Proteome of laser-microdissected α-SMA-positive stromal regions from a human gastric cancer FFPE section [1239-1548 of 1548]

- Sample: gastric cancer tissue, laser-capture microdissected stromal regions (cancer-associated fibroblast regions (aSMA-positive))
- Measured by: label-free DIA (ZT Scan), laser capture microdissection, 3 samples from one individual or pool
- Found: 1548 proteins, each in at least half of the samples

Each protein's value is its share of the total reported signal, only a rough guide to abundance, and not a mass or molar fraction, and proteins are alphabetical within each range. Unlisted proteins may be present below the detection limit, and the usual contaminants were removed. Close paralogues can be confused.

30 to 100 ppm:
- ACAA1 3-ketoacyl-CoA thiolase, peroxisomal
- ACP3 Prostatic acid phosphatase
- ADAR Double-stranded RNA-specific adenosine deaminase
- ADSL Adenylosuccinate lyase
- AGL Glycogen debranching enzyme
- AGRN Agrin
- AKAP12 A-kinase anchor protein 12
- ALDH16A1 Aldehyde dehydrogenase family 16 member A1
- ALDH18A1 Delta-1-pyrroline-5-carboxylate synthase
- ANXA3 Annexin A3
- AP1M2 AP-1 complex subunit mu-2
- APEH Acylamino-acid-releasing enzyme
- ARHGAP17 Rho GTPase-activating protein 17
- ATAD3A ATPase family AAA domain-containing protein 3A
- ATP2A3 Sarcoplasmic/endoplasmic reticulum calcium ATPase 3
- ATP5PB ATP synthase peripheral stalk subunit b, mitochondrial
- ATP6V1E1 V-type proton ATPase subunit E 1
- BAX Apoptosis regulator BAX
- BCLAF1 Bcl-2-associated transcription factor 1
- C1S Complement C1s subcomponent
- C4BPA C4b-binding protein alpha chain
- CAD Multifunctional protein CAD
- CAPN5 Calpain-5
- CHD3 Chromodomain-helicase-DNA-binding protein 3
- CLTA Clathrin light chain A
- CMPK1 UMP-CMP kinase
- CNFN Cornifelin
- COMT Catechol O-methyltransferase
- CORO7 Coronin-7
- COX6B1 Cytochrome c oxidase subunit 6B1
- CRKL Crk-like protein
- CTSV Cathepsin L2
- CUL4A/CUL4B Cullin-4A
- CYBB NADPH oxidase 2
- CYGB Cytoglobin
- DBI Acyl-CoA-binding protein
- DBNL Drebrin-like protein
- DCTN1 Dynactin subunit 1
- DDRGK1 DDRGK domain-containing protein 1
- DDX46 Probable ATP-dependent RNA helicase DDX46
- DDX6 Probable ATP-dependent RNA helicase DDX6
- DKC1 H/ACA ribonucleoprotein complex subunit DKC1
- DNAJB1 DnaJ homolog subfamily B member 1
- DOCK2 Dedicator of cytokinesis protein 2
- DOCK8 Dedicator of cytokinesis protein 8
- DRG1 Developmentally-regulated GTP-binding protein 1
- EIF2S2 Eukaryotic translation initiation factor 2 subunit 2
- EIF2S3 Eukaryotic translation initiation factor 2 subunit 3
- EIF3D Eukaryotic translation initiation factor 3 subunit D
- EIF4G2 Eukaryotic translation initiation factor 4 gamma 2
- ERO1A ERO1-like protein alpha
- EVL Ena/VASP-like protein
- EVPL Envoplakin
- FAH Fumarylacetoacetase
- FARSA Phenylalanine--tRNA ligase alpha subunit
- FAU Ubiquitin-like FUBI-ribosomal protein eS30 fusion protein
- FBL rRNA 2'-O-methyltransferase fibrillarin
- FBN2 Fibrillin-2
- FBP1 Fructose-1,6-bisphosphatase 1
- FLAD1 FAD synthase
- G3BP1 Ras GTPase-activating protein-binding protein 1
- GARS1 Glycine--tRNA ligase
- GCN1 Stalled ribosome sensor GCN1
- GLB1 Beta-galactosidase
- GLIPR2 Golgi-associated plant pathogenesis-related protein 1
- GNAI3 Guanine nucleotide-binding protein G(i) subunit alpha-3
- GOLT1B Vesicle transport protein GOT1B
- GPD2 Glycerol-3-phosphate dehydrogenase, mitochondrial
- GPS1 COP9 signalosome complex subunit 1
- GSTK1 Glutathione S-transferase kappa 1
- H2AC20/H2AC18 Histone H2A type 2-C
- HCLS1 Hematopoietic lineage cell-specific protein
- HDHD3 Haloacid dehalogenase-like hydrolase domain-containing protein 3
- HEBP1 Heme-binding protein 1
- HMCN1 Hemicentin-1
- HNRNPA0 Heterogeneous nuclear ribonucleoprotein A0
- HNRNPUL2 Heterogeneous nuclear ribonucleoprotein U-like protein 2
- HTATIP2 Protein HTATIP2
- IARS2 Isoleucine--tRNA ligase, mitochondrial
- ICAM1 Intercellular adhesion molecule 1
- ICAM3 Intercellular adhesion molecule 3
- IMPA1 Inositol monophosphatase 1
- IPO5 Importin-5
- ISG15 Ubiquitin-like protein ISG15
- IST1 IST1 homolog
- ITGA6 Integrin alpha-6
- KRT7 Keratin, type II cytoskeletal 7
- LRRC59 Leucine-rich repeat-containing protein 59
- LSM3 U6 snRNA-associated Sm-like protein LSm3
- LSP1 Lymphocyte-specific protein 1
- MAGOHB Protein mago nashi homolog 2
- MAOA Amine oxidase [flavin-containing] A
- MARS1 Methionine--tRNA ligase, cytoplasmic
- MATR3 Matrin-3
- MECP2 Methyl-CpG-binding protein 2
- MFGE8 Lactadherin
- MGST3 Glutathione S-transferase 3, mitochondrial
- MOXD1 DBH-like monooxygenase protein 1
- MX1 Interferon-induced GTP-binding protein Mx1
- NACA Nascent polypeptide-associated complex subunit alpha, muscle-specific form
- NASP Nuclear autoantigenic sperm protein
- NCKAP1L Nck-associated protein 1-like
- NDUFA10 NADH dehydrogenase [ubiquinone] 1 alpha subcomplex subunit 10, mitochondrial
- NDUFA2 NADH dehydrogenase [ubiquinone] 1 alpha subcomplex subunit 2
- NDUFA4 Cytochrome c oxidase subunit NDUFA4
- NEK9 Serine/threonine-protein kinase Nek9
- NIPSNAP1 Protein NipSnap homolog 1
- NNT NAD(P) transhydrogenase, mitochondrial
- NQO1 NAD(P)H dehydrogenase [quinone] 1
- NUP107 Nuclear pore complex protein Nup107
- NUP210 Nuclear pore membrane glycoprotein 210
- OPA1 Dynamin-like GTPase OPA1, mitochondrial
- OVCA2 Esterase OVCA2
- PBXIP1 Pre-B-cell leukemia transcription factor-interacting protein 1
- PCK2 Phosphoenolpyruvate carboxykinase [GTP], mitochondrial
- PCNA Proliferating cell nuclear antigen
- PDCD4 Programmed cell death protein 4
- PDP1 [Pyruvate dehydrogenase [acetyl-transferring]]-phosphatase 1, mitochondrial
- PPL Periplakin
- PRKAR1A cAMP-dependent protein kinase type I-alpha regulatory subunit
- PRKAR2A cAMP-dependent protein kinase type II-alpha regulatory subunit
- PRRC1 Protein PRRC1
- PRTN3 Myeloblastin
- PSMC2 26S proteasome regulatory subunit 7
- PSMD1 26S proteasome non-ATPase regulatory subunit 1
- PSMD3 26S proteasome non-ATPase regulatory subunit 3
- PSMD9 26S proteasome non-ATPase regulatory subunit 9
- PSMF1 Proteasome inhibitor PI31 subunit
- PYCARD Apoptosis-associated speck-like protein containing a CARD
- RAB5B Ras-related protein Rab-5B
- RAB8B Ras-related protein Rab-8B
- RCC1 Regulator of chromosome condensation
- RECQL ATP-dependent DNA helicase Q1
- RHOT2 Mitochondrial Rho GTPase 2
- RO60 RNA-binding protein RO60
- RPA1 Replication protein A 70 kDa DNA-binding subunit
- RPL17 Large ribosomal subunit protein uL22
- RPRD1B Regulation of nuclear pre-mRNA domain-containing protein 1B
- RPS17 Small ribosomal subunit protein eS17
- RPS6KA3 Ribosomal protein S6 kinase alpha-3
- RRAGA Ras-related GTP-binding protein A
- RTCA RNA 3'-terminal phosphate cyclase
- RTRAF RNA transcription, translation and transport factor protein
- SCCPDH Saccharopine dehydrogenase-like oxidoreductase
- SCPEP1 Retinoid-inducible serine carboxypeptidase
- SDR9C7 Short-chain dehydrogenase/reductase family 9C member 7
- SEC23B Protein transport protein Sec23B
- SEC61A1 Protein transport protein Sec61 subunit alpha isoform 1
- SERPIND1 Heparin cofactor 2
- SF3A1 Splicing factor 3A subunit 1
- SFXN1 Sideroflexin-1
- SH3GLB2 Endophilin-B2
- SH3KBP1 SH3 domain-containing kinase-binding protein 1
- SLIRP SRA stem-loop-interacting RNA-binding protein, mitochondrial
- SMARCA5 SWI/SNF-related matrix-associated actin-dependent regulator of chromatin subfamily A member 5
- SNAP23 Synaptosomal-associated protein 23
- SP100 Nuclear autoantigen Sp-100
- SRC Proto-oncogene tyrosine-protein kinase Src
- SRP14 Signal recognition particle 14 kDa protein
- SRP68 Signal recognition particle subunit SRP68
- SRRM2 Serine/arginine repetitive matrix protein 2
- SRSF1 Serine/arginine-rich splicing factor 1
- SRSF11 Serine/arginine-rich splicing factor 11
- STAB1 Stabilin-1
- STAT3 Signal transducer and activator of transcription 3
- STMN1 Stathmin
- STX7 Syntaxin-7
- SUB1 Activated RNA polymerase II transcriptional coactivator p15
- SWAP70 Switch-associated protein 70
- SYNM Synemin
- TAP1 Antigen peptide transporter 1
- TARDBP TAR DNA-binding protein 43
- TCIRG1 V-type proton ATPase 116 kDa subunit a 3
- TCOF1 Treacle protein
- THEM6 Protein THEM6
- THRAP3 Thyroid hormone receptor-associated protein 3
- TMCO1 Calcium load-activated calcium channel
- TNKS1BP1 182 kDa tankyrase-1-binding protein
- TNPO1 Transportin-1
- TNS2 Tensin-2
- TOM1 Target of Myb1 membrane trafficking protein
- TOP2B DNA topoisomerase 2-beta
- TPD52L2 Tumor protein D54
- TRA2B Transformer-2 protein homolog beta
- TST Thiosulfate sulfurtransferase
- U2AF1/U2AF1L4 Splicing factor U2AF 35 kDa subunit
- UBAP2L Ubiquitin-associated protein 2-like
- UBR4 E3 ubiquitin-protein ligase UBR4
- UNC45A Protein unc-45 homolog A
- UPF1 Regulator of nonsense transcripts 1
- USO1 General vesicular transport factor p115
- USP14 Ubiquitin carboxyl-terminal hydrolase 14
- USP7 Ubiquitin carboxyl-terminal hydrolase 7
- VAPB Vesicle-associated membrane protein-associated protein B/C
- VDAC3 Non-selective voltage-gated ion channel VDAC3
- VPS13C Intermembrane lipid transfer protein VPS13C
- XPNPEP1 Xaa-Pro aminopeptidase 1
- XPO1 Exportin-1
- ZC3HAV1 Zinc finger CCCH-type antiviral protein 1

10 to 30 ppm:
- ABCF1 ATP-binding cassette sub-family F member 1
- ACP2 Lysosomal acid phosphatase
- ACTL6A Actin-like protein 6A
- ADPGK ADP-dependent glucokinase
- AGR2 Anterior gradient protein 2 homolog
- ALG1 Chitobiosyldiphosphodolichol beta-mannosyltransferase
- ALOX5 Polyunsaturated fatty acid 5-lipoxygenase
- ALYREF THO complex subunit 4
- APOBEC3F DNA dC->dU-editing enzyme APOBEC-3F
- ARFGAP2 ADP-ribosylation factor GTPase-activating protein 2
- ARHGAP25 Rho GTPase-activating protein 25
- ARHGAP45 Rho GTPase-activating protein 45
- B2M Beta-2-microglobulin
- B4GALT1 Beta-1,4-galactosyltransferase 1
- BAG2 BAG family molecular chaperone regulator 2
- BASP1 Brain acid soluble protein 1
- BIN2 Bridging integrator 2
- BPNT1 3'(2'),5'-bisphosphate nucleotidase 1
- C8orf82 UPF0598 protein C8orf82
- CDC73 Parafibromin
- CELF2 CUGBP Elav-like family member 2
- CHTOP Chromatin target of PRMT1 protein
- CLTB Clathrin light chain B
- CNOT1 CCR4-NOT transcription complex subunit 1
- CNOT3 CCR4-NOT transcription complex subunit 3
- COL5A2 Collagen alpha-2(V) chain
- CPT1A Carnitine O-palmitoyltransferase 1, liver isoform
- CTNNBL1 Beta-catenin-like protein 1
- CUL2 Cullin-2
- CYB5B Cytochrome b5 type B
- CYP27A1 Sterol 26-hydroxylase, mitochondrial
- DRAP1 Dr1-associated corepressor
- DYNC1I2 Cytoplasmic dynein 1 intermediate chain 2
- EHD4 EH domain-containing protein 4
- F11R Junctional adhesion molecule A
- FKBP4 Peptidyl-prolyl cis-trans isomerase FKBP4
- GAA Lysosomal alpha-glucosidase
- GBF1 Golgi-specific brefeldin A-resistance guanine nucleotide exchange factor 1
- GIMAP1 GTPase IMAP family member 1
- GLYR1 Cytokine-like nuclear factor N-PAC
- GMPPA Mannose-1-phosphate guanylyltransferase regulatory subunit alpha
- HDGF Hepatoma-derived growth factor
- HNRNPUL1 Heterogeneous nuclear ribonucleoprotein U-like protein 1
- HSD17B12 Very-long-chain 3-oxoacyl-CoA reductase
- HSPA4 Heat shock 70 kDa protein 4
- HSPH1 Heat shock protein 105 kDa
- HUWE1 E3 ubiquitin-protein ligase HUWE1
- HVCN1 Voltage-gated hydrogen channel 1
- IFI16 Gamma-interferon-inducible protein 16
- IL17REL Interleukin-17 receptor E-like protein
- ITGAM Integrin alpha-M
- LACTB2 Endoribonuclease LACTB2
- LPCAT1 Lysophosphatidylcholine acyltransferase 1
- LUC7L2 Putative RNA-binding protein Luc7-like 2
- MARCKS Myristoylated alanine-rich C-kinase substrate
- MCCC2 Methylcrotonoyl-CoA carboxylase beta chain, mitochondrial
- MFSD10 Major facilitator superfamily domain-containing protein 10
- MOGS Mannosyl-oligosaccharide glucosidase
- MRC2 C-type mannose receptor 2
- MRPS23 Small ribosomal subunit protein mS23
- MRPS34 Small ribosomal subunit protein mS34
- MX2 Interferon-induced GTP-binding protein Mx2
- MYO1F Unconventional myosin-If
- NADK2 NAD kinase 2, mitochondrial
- NCSTN Nicastrin
- NPC1 NPC intracellular cholesterol transporter 1
- NUP155 Nuclear pore complex protein Nup155
- NUP205 Nuclear pore complex protein Nup205
- OAS3 2'-5'-oligoadenylate synthase 3
- PAK1 Serine/threonine-protein kinase PAK 1
- PFAS Phosphoribosylformylglycinamidine synthase
- PLCG2 1-phosphatidylinositol 4,5-bisphosphate phosphodiesterase gamma-2
- PPIH Peptidyl-prolyl cis-trans isomerase H
- PSAPL1 Proactivator polypeptide-like 1
- PSMC6 26S proteasome regulatory subunit 10B
- PSMD7 26S proteasome non-ATPase regulatory subunit 7
- PSPC1 Paraspeckle component 1
- PTDSS1 Phosphatidylserine synthase 1
- RASAL3 RAS protein activator like-3
- RBM10 RNA-binding protein 10
- RDH10 Retinol dehydrogenase 10
- RPA2 Replication protein A 32 kDa subunit
- SAE1 SUMO-activating enzyme subunit 1
- SERBP1 SERPINE1 mRNA-binding protein 1
- SH3BP1 SH3 domain-binding protein 1
- SIPA1 Signal-induced proliferation-associated protein 1
- SLC2A1 Solute carrier family 2, facilitated glucose transporter member 1
- SLC35A4 SLC35A4 upstream open reading frame protein
- SLC4A1 Band 3 anion transport protein
- SMARCE1 SWI/SNF-related matrix-associated actin-dependent regulator of chromatin subfamily E member 1
- SNRPA1 U2 small nuclear ribonucleoprotein A'
- SNRPF Small nuclear ribonucleoprotein F
- SNX6 Sorting nexin-6
- SRP9 Signal recognition particle 9 kDa protein
- SSB Lupus La protein
- STK4 Serine/threonine-protein kinase 4
- STX12 Syntaxin-12
- SUPT16H FACT complex subunit SPT16
- SYK Tyrosine-protein kinase SYK
- TARS1 Threonine--tRNA ligase 1, cytoplasmic
- TFAM Transcription factor A, mitochondrial
- THUMPD1 THUMP domain-containing protein 1
- TKFC Triokinase/FMN cyclase
- TMEM63A Mechanosensitive cation channel TMEM63A
- TRAP1 Heat shock protein 75 kDa, mitochondrial
- TSNAX Translin-associated protein X
- TTC38 Tetratricopeptide repeat protein 38
- VWF von Willebrand factor

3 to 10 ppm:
- BID BH3-interacting domain death agonist
- EPS15 Epidermal growth factor receptor substrate 15
- MYO1B Unconventional myosin-Ib